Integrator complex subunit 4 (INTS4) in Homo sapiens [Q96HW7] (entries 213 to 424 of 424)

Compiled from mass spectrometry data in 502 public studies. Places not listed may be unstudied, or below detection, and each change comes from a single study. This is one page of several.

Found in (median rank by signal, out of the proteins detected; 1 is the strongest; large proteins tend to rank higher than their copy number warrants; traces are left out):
• Calu-3 cells; rank 3600 of 7400 (1 study)
• KM12L4a cells; rank 3200 of 5600 (1 study)
• RH36 cells; rank 2800 of 4300 (1 study)
• EA.hy926 cells; rank 3800 of 7900 (2 studies, 3400 to 4100)
• brain endothelial cells; rank 3900 of 8500 (1 study)
• fibroblasts (Homo sapiens with human cytomegalovirus); rank 3400 of 6600 (1 study)
• Caco-2 cells (Homo sapiens with Severe acute respiratory syndrome coronavirus 2); rank 3600 of 7400 (1 study)
• blood neutrophils; rank 2700 of 3900 (2 studies, 1900 to 3400)
• CD34+ hematopoietic stem/progenitor cells; rank 3600 of 7000 (1 study)
• liver; rank 3300 of 6100 (3 studies, 2100 to 4300)
• Jurkat cells; rank 3600 of 7100 (10 studies, middle half 2600 to 4200)
• NT2-D1 cells; rank 3000 of 4800 (1 study)
• SCC13 cells; rank 2800 of 4400 (1 study)
• aortic endothelial cells; rank 4000 of 8600 (1 study)
• HEL92.1.7 cells; rank 3300 of 5800 (1 study)
• melanoma cells; rank 3700 of 7400 (1 study)
• neural progenitor cells; rank 3700 of 7300 (3 studies, 3100 to 3700)
• CD4+ CAR-T cells; rank 3100 of 5100 (1 study)
• granulosa cells; rank 2900 of 4600 (1 study)
• HEK293 cells; rank 3700 of 7200 (21 studies, middle half 3000 to 4100)
• pancreatic cancer cells; rank 3600 of 7000 (2 studies, 3100 to 4200)
• SEM cells; rank 3900 of 8100 (1 study)
• CD8+ CAR-T cells; rank 3500 of 6400 (1 study)
• peripheral blood leukocytes; rank 2800 of 4100 (1 study)
• MIA PaCa-2 cells; rank 3500 of 6500 (6 studies, 2300 to 4200)
• trophectoderm-like cells; rank 4100 of 8600 (1 study)
• skin-derived mast cells; rank 2800 of 4100 (1 study)
• U-87 MG cells; rank 4000 of 7900 (2 studies, 3600 to 4300)
• HUVEC; rank 4200 of 8900 (2 studies, 3700 to 4700)
• iPSC-derived astrocytes; rank 3700 of 6800 (4 studies, 1700 to 4400)
• MRC-5 cells (Homo sapiens with Simian adenovirus Y25 with Severe acute respiratory syndrome coronavirus 2); rank 3400 of 5900 (1 study)
• KM12C cells; rank 3700 of 6800 (1 study)
• Panc 10.05 cells; rank 3300 of 5500 (1 study)
• HepG2 cells; rank 4000 of 8000 (10 studies, middle half 3200 to 4500)
• RD cells; rank 4000 of 7700 (2 studies, 3400 to 4600)
• BT-549 cells; rank 3900 of 7200 (2 studies, 3100 to 4600)
• peripheral blood mononuclear cells; rank 3500 of 6100 (4 studies, 2200 to 4300)
• induced neurons; rank 4000 of 7600 (3 studies, 2500 to 4300)
• iPSC-derived endothelial cells; rank 3700 of 6700 (1 study)
• iPSC-derived midbrain progenitor cells; rank 3700 of 6700 (1 study)
• Huh7 cells; rank 3900 of 7400 (7 studies, 2800 to 4300)
• MRC-5 cells; rank 3500 of 5900 (1 study)
• SK-MEL-2 cells; rank 3700 of 6600 (1 study)
• MV4-11 cells; rank 3800 of 7000 (4 studies, 2700 to 4600)
• kidney; rank 3700 of 6400 (1 study)
• cardiac endothelial cells; rank 4200 of 8400 (1 study)
• HPAC cells; rank 3600 of 6100 (1 study)
• liver endothelial cells; rank 4200 of 8400 (1 study)
• kidney endothelial cells; rank 4200 of 8500 (1 study)
• AGS cells; rank 3400 of 5300 (3 studies, 3300 to 4400)
• enteroids; rank 3700 of 6300 (1 study)
• AML blasts; rank 3600 of 5800 (2 studies, 2900 to 4200)
• lung endothelial cells; rank 4300 of 8500 (1 study)
• kidney tubular epithelial cells; rank 4500 of 9200 (1 study)
• OE33 cells; rank 3500 of 5500 (1 study)
• NCI-H292 cells; rank 3600 of 6000 (1 study)
• MFM223 and MDA-MB-231 cells; rank 3900 of 6900 (1 study)
• iPSC-derived macrophages; rank 4500 of 9100 (1 study)
• T-REx-293 cells; rank 4000 of 7100 (2 studies, 3600 to 4300)
• THP-1 cells (Homo sapiens with Semliki Forest virus); rank 3300 of 4900 (1 study)
• HT-29 cells; rank 4300 of 8300 (4 studies, 3900 to 4600)
• LP-1 cells; rank 4300 of 8100 (1 study)
• mesangial cells; rank 3900 of 6800 (1 study)
• KM12SM cells; rank 3900 of 6700 (1 study)
• GSC456 glioblastoma stem cells; rank 4000 of 7000 (1 study)
• double-positive cells; rank 3600 of 5800 (1 study)
• NB1 cells; rank 4400 of 8300 (2 studies)
• Calu-3 cells (Homo sapiens with Severe acute respiratory syndrome coronavirus 2); rank 4100 of 7400 (2 studies, 3700 to 4600)
• A549 cells (Homo sapiens with Influenza A virus); rank 4500 of 8800 (2 studies, 3300 to 5700)
• medulloblastoma; rank 4200 of 7700 (2 studies, 3700 to 4700)
• BE(2)-C cells; rank 4200 of 7400 (1 study)
• A431 cells; rank 4300 of 8000 (2 studies, 3500 to 5200)
• MD55A3 cells; rank 4200 of 7700 (1 study)
• OV81.2 cells; rank 4100 of 7200 (1 study)
• DU145 cells; rank 3800 of 6000 (1 study)
• PEO1 cells; rank 3800 of 6300 (1 study)
• lung; rank 4800 of 9800 (2 studies, 3800 to 5800)
• blood outgrowth endothelial cells; rank 4400 of 8300 (1 study)
• MelJuSo cells; rank 4000 of 6700 (1 study)
• PNT1A cells; rank 3600 of 5300 (1 study)
• brain microvascular endothelial cells; rank 3900 of 6300 (2 studies, 3200 to 4600)
• SaOS-2 cells; rank 4100 of 7000 (1 study)
• OV231 cells; rank 4200 of 7200 (1 study)
• DLD-1 cells; rank 4700 of 8900 (3 studies, 4400 to 4700)
• liver spheroids; rank 3800 of 5900 (1 study)
• PANC-1 cells; rank 4400 of 7800 (3 studies, 3300 to 4900)
• lung tumor; rank 4100 of 6800 (2 studies)
• prostate cancer cells; rank 4500 of 8400 (2 studies, 4300 to 4800)
• HFF-1 cells (Homo sapiens with Human betaherpesvirus 5); rank 3500 of 5100 (1 study)
• synovial membrane; rank 4200 of 7000 (1 study)
• ovarian tumor; rank 4300 of 7300 (3 studies, 3500 to 5200)
• neurons; rank 3800 of 5800 (1 study)
• NCI-H2030 cells; rank 3900 of 6200 (1 study)
• cancer-associated fibroblasts; rank 4100 of 6700 (2 studies, 3400 to 4800)
• SW1990 cells; rank 4200 of 7000 (1 study)
• neural stem cells; rank 4600 of 8400 (2 studies, 4500 to 4700)
• endothelial colony forming cells; rank 4600 of 8300 (1 study)
• proximal tubular epithelial cells; rank 4000 of 6400 (1 study)
• colorectal cancer organoids; rank 4000 of 6400 (1 study)
• OPM-2 cells; rank 4500 of 8100 (1 study)
• iPSC-derived astrocytes (Homo sapiens with JC polyomavirus); rank 4400 of 7600 (1 study)
• WM239A cells; rank 4300 of 7200 (1 study)
• stem cell-derived cerebral organoids; rank 3800 of 5600 (1 study)
• EBC-1 cells; rank 4300 of 7100 (1 study)
• cerebral organoids; rank 4500 of 7500 (3 studies, 4200 to 4700)
• DKFZ-BT40 cells; rank 3900 of 5600 (1 study)
• DAOY cells; rank 4300 of 7000 (1 study)
• A-498 cells; rank 4500 of 7400 (1 study)
• pancreatic tumor; rank 4700 of 8200 (2 studies, 3900 to 5500)
• Ishikawa cells; rank 4300 of 6800 (1 study)
• MEG-01 cells; rank 4500 of 7300 (2 studies, 4000 to 4900)
• soleus muscle; rank 4000 of 5800 (1 study)
• liver sinusoidal endothelial cells; rank 4300 of 6800 (1 study)
• cholangiocytes; rank 4500 of 7500 (1 study)
• medulloblastoma tumor; rank 4800 of 8300 (1 study)
• mesenchymal stem cells; rank 4400 of 6900 (2 studies, 4200 to 4500)
• MOLT-4 cells; rank 4100 of 6100 (1 study)
• liver metastasis; rank 4400 of 7000 (1 study)
• HMC3 cells; rank 4800 of 8100 (2 studies, 4300 to 5300)
• heart left ventricle; rank 4400 of 6800 (2 studies, 3800 to 5000)
• H460 cells; rank 4400 of 6500 (1 study)
• dermal fibroblasts; rank 4400 of 6400 (3 studies, 4000 to 5400)
• skin tumor; rank 4400 of 6500 (1 study)
• OVCAR-8 cells; rank 4500 of 6600 (1 study)
• hepatic stellate cells; rank 4500 of 6400 (1 study)
• hTERT RPE-1 cells; rank 5000 of 7800 (2 studies, 4600 to 5300)
• colon organoids; rank 4900 of 7500 (1 study)
• IMR-90 cells; rank 4900 of 7500 (1 study)
• colorectal tumor; rank 5200 of 8000 (2 studies, 4100 to 6300)
• SK-MEL-147 cells; rank 5200 of 8000 (1 study)
• iPSC-derived dopaminergic neurons; rank 5400 of 8800 (1 study)
• articular chondrocytes; rank 4900 of 7200 (1 study)
• glioblastoma cells; rank 5400 of 8700 (2 studies, 5000 to 5900)
• H441 cells; rank 5200 of 7700 (2 studies, 5000 to 5400)
• LPS141 cells; rank 5500 of 8200 (1 study)
• BLM cells; rank 5400 of 7700 (1 study)

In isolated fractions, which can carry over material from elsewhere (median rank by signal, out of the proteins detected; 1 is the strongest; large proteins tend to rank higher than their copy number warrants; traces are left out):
• MCF-12F cells, mitochondria; rank 530 of 2100 (1 study)
• Huh7 cells, nucleus; rank 790 of 4200 (1 study)
• HEK293 cells, chromatin; rank 850 of 4500 (1 study)
• HAP1 cells, nucleus; rank 660 of 2400 (1 study)
• HCT116 cells, nucleus; rank 810 of 3500 (2 studies, 280 to 1300)
• fibroblasts, nucleus (Homo sapiens with Murine respirovirus); rank 1400 of 6600 (1 study)
• fibroblasts, nucleus; rank 1400 of 6600 (1 study)
• RPE1 cells, chromatin; rank 1300 of 4600 (1 study)
• foreskin fibroblasts, nucleus; rank 1300 of 4500 (1 study)

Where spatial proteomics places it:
• nucleus; U2OS cells, NCI-H1568 cells, NCI-H1975 cells, NCI-H727 cells, HEK293 cells

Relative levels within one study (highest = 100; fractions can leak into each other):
• induced pluripotent stem cells 100, RKO cells 94, HT-29 cells 53
• HL-60 cells 100, ML-2 cells 92, ME-1 cells 81, UT-7 cells 80, down to HEL92.1.7 cells 41
• HCT116 cells 100, HEK293T cells 73, U2OS cells 62, RPE1 cells 52
• AsPC-1 cells 100, PANC-1 cells 68, Panc 10.05 cells 63, MIA PaCa-2 cells 57, down to SW1990 cells 40

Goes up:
• development group (neonates and infants) vs children and adults — brain microvessels isolated from post-mortem human cortex — 2.3× (n=10)
• heat shock vs control — crude chromatin fraction of human HEK293 cells — 2.3× (n=3)
• heat shock followed by recovery vs control — crude chromatin fraction of human HEK293 cells — 2.3× (n=3)
• MG132 vs DMSO in cysteine-free medium — human HEK293T cells — 1.5× (n=4)
• HSV-1 (MOI 1, 5 days) vs mock infection — human iPSC-derived (KOLF2.1J) neurons differentiated for 21 days — 1.7× (n=3)
• MVA infection (12 h) vs mock-infected (12 h) — PMA-differentiated human THP-1 macrophages — 1.4× (n=2)
• MVA infection with cytosine arabinoside (12 h) vs mock-infected (12 h) — PMA-differentiated human THP-1 macrophages — 1.3× (n=2)
• H2O2 (20 min) vs untreated — chromatin fraction of human U2OS cells — 1.7× (n=4)
• H2O2 (60 min) vs untreated — chromatin fraction of human U2OS cells — 1.5× (n=4)
• TA shRNA knockdown vs wild type (10 days) — human WaGa Merkel cell carcinoma cells — 1.7× (n=3)

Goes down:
• DZNep vs vehicle, SARS-CoV infected — primary normal human bronchial epithelial cells (NHBE) grown in culture — 1.7× (n=6)
• day 70 vs day 0 of differentiation — human cerebral organoids derived from stem cells — 1.3× (n=4)
• day 120 vs day 0 of differentiation — human cerebral organoids derived from stem cells — 1.5× (n=4)
• cortical organoids (IDMA medium) vs undifferentiated iPSCs — 10-week cortical organoids differentiated from human induced pluripotent stem cells vs human induced pluripotent stem cells (UCLiOO017-A-1 line) — 3.1× (n=3)
• doxycycline-induced EWSR1-ERG knockdown vs untreated — human EW-3 Ewing sarcoma cells with doxycycline-inducible EWSR1-ERG shRNA — 2× (n=3)
• indisulam (24 h) vs DMSO — human HCT116 cells — 1.5× (n=6)
• CSC-enriched spheroids in serum-free 3D culture vs adherent parental cells in serum-containing medium — human HCT116 colorectal cancer cells — 2.5× (n=3)
• replicative senescent vs proliferative — NP-40-soluble fraction of human IMR90 lung fibroblasts — 1.7× (n=4)
• DMAG-17 (3 days) vs untreated — proliferative early-passage human IMR90 lung fibroblasts — 2.6× (n=3)
• 9 days of differentiation vs undifferentiated iPSCs — human iPSC-derived NGN2-induced glial-free excitatory neurons (igNeurons) differentiated from iPSCs — 3.2× (n=3)
• day 40 neurons vs undifferentiated iPSCs — human iPSC-derived NGN2-induced glial-free excitatory neurons (igNeurons) differentiated from iPSCs — quantified only in iPSC day 0 (n=3)
• day 10 of neuronal differentiation vs undifferentiated iPSCs — human KOLF2.1J iPSCs differentiated into neurons in culture — 2× (n=5)
• day 14 of neuronal differentiation vs undifferentiated iPSCs — human KOLF2.1J iPSCs differentiated into neurons in culture — 2.3× (n=5)
• day 21 of neuronal differentiation vs undifferentiated iPSCs — human KOLF2.1J iPSCs differentiated into neurons in culture — 2× (n=5)
• day 28 of neuronal differentiation vs undifferentiated iPSCs — human KOLF2.1J iPSCs differentiated into neurons in culture — 2.8× (n=5)
• day 13 of differentiation vs day 0 iPSCs — human Ff-I01 iPSCs differentiated into hepatocyte-like cells in 2D culture — 1.3× (n=3)
• day 21 of differentiation vs day 0 iPSCs — human Ff-I01 iPSCs differentiated into hepatocyte-like cells in 2D culture — 1.5× (n=3)
• tamoxifen-resistant (TAMR) vs parental, both serum-starved and unstimulated — human MCF7 breast cancer cells — 1.7× (n=3)
• PMA (96 h) vs untreated — human MO3.13 oligodendroglial cell line — 1.6× (n=3)
• day 8 vs day 0 of neuronal induction, 2D culture — human ReNcell neural stem cells differentiated into neurons — 1.6× (n=2)
• day 18 vs day 0 of neuronal induction, 2D culture — human ReNcell neural stem cells differentiated into neurons — 1.7× (n=2)
• palbociclib 6 days vs 2 days — human RPE1 cells arrested in G1 with palbociclib — 1.3× (n=3)
• palbociclib alone (enlarged) vs palbociclib plus Torin1 for 6 days — human RPE1 cells arrested in G1 with palbociclib — 1.4× (n=3)
• retinoic acid (7 days) vs vehicle — human SH-SY5Y neuroblastoma cells — 2.1× (n=3)
• aging vs control — human WI-38 fibroblast cells — 1.6×

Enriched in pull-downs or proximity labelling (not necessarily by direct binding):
• 3xFLAG-AMBRA1 pull-down vs 3xFLAG alone, both with pevonedistat — anti-FLAG pull-downs from human BT-12 atypical teratoid rhabdoid tumor cells — 2.4× (n=5)
• 3xFLAG-AMBRA1 pull-down vs 3xFLAG alone, both with pevonedistat — anti-FLAG pull-downs from human BT-16 atypical teratoid rhabdoid tumor cells — 3.4× (n=5)
• EZH2 pull-down vs IgG control — anti-EZH2 pull-downs from human DIPG007 diffuse midline glioma cells vs anti-IgG control pull-downs from human DIPG007 diffuse midline glioma cells — 4.7× (n=3)
• INTS10 pull-down vs GFP control — tandem affinity purifications from human HEK Flp-In cells — quantified only in INTS10 bait (n=4)
• MAFG miniTurbo pull-down (DMSO) vs NLS-miniTurbo control — streptavidin pull-downs of biotinylated proteins from human HEK293T cells expressing miniTurbo fusions — 14× (n=2)
• Af1521 beads vs empty beads, with wild-type PARP14 expressed — Af1521 macrodomain pull-downs from human HEK293T cells expressing YFP-PARP14 vs empty control-bead pull-downs from human HEK293T cells expressing YFP-PARP14 — quantified only in WT Af1521 (n=5, technical repeats)
• EV RNA-tagged pull-down vs control, 5 h co-incubation — RNA-binding protein pull-downs from human Jurkat T cells co-incubated with EVs from RBE cells — quantified only in EV RNA 5 h (n=3)
• IFNAR1-TurboID vs Lyn11-GFP-TurboID, no IFN-α2 — streptavidin pull-downs of biotinylated proteins from human MRC-5/hTERT lung fibroblasts expressing TurboID fusions — 7.9× (n=2)
• TurboID-TRIM52 pull-down vs TurboID-EGFP pull-down, both with epoxomicin — streptavidin pull-downs of biotinylated proteins from human RKO cells expressing TurboID-TRIM52 vs streptavidin pull-downs of biotinylated proteins from human RKO cells expressing TurboID-EGFP — 4.2× (n=3)
• CDK11 pull-down vs rabbit IgG, OTS964-treated cells — pull-downs from nuclear and chromatin lysates of human THP-1 cells — quantified only in CDK11 OTS964 (n=3)
• HA-RPB3 pull-down vs untagged control pull-down — anti-HA pull-downs of the chromatin fraction from human U2OS SPT6-AID cells — quantified only in HA-RPB3 control (n=3)
• myc-BirA*-TLE1 proximity labelling vs myc-BirA* alone — streptavidin pull-downs from human U2OS cells expressing myc-BirA* constructs — 20× (n=2)
• myc-BirA*-TLE3 proximity labelling vs myc-BirA* alone — streptavidin pull-downs from human U2OS cells expressing myc-BirA* constructs — 6.5× (n=2)

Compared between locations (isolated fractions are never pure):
• nucleus vs cytosol, resting cells — Homo sapiens CD4+ T cells — 6.8× higher (n=3)
• nuclear fraction vs cytoplasmic fraction — Homo sapiens HEK293F cells — quantified only in nucleus input (n=4)
• HT-29 cells vs iPSCs — Homo sapiens — 1.8× lower (n=3)
• HUVECs vs iPSCs — Homo sapiens — 3× lower (n=3)
• neurites vs somata, wild-type ZNF804A — Homo sapiens iPSC-derived cortical neurons — 2.9× lower (n=5)
• MoVes vs small EVs — extracellular vesicles from human MDA-MB-231 breast cancer cells — 2.9× lower (n=3)
• nucleus vs whole cell input — human neural stem cells — 2× higher (n=4)
• nucleus vs cytosol — human neural stem cells — 2.4× higher (n=4)

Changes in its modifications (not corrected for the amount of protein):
• K26 acetylation (Q96HW7): MS-275 (3 µM, 24 h) vs untreated — human HAP1 cells — 1.4× higher (n=3)
• S345 phosphorylation (Q96HW7): 10% serum (10 min) vs untreated — human HaCaT cells — 16× higher (n=4)
• S596 phosphorylation (Q96HW7): 10% serum (10 min) vs untreated — human DLD-1 cells — 9.2× lower (n=4)
• T498 phosphorylation (Q96HW7): LB-100 (4 µM, 12 h) vs untreated — human SW-480 colorectal adenocarcinoma cells — 1.7× higher (n=4)
• Y10 tyrosine phosphorylation (Q96HW7): CSK inhibitor (15 min) vs DMSO — human DOHH2 B-cell lymphoma cells — 1.7× lower (n=3)
• Y10 tyrosine phosphorylation (Q96HW7): CSK inhibitor (120 min) vs DMSO — human DOHH2 B-cell lymphoma cells — 2.6× lower (n=3)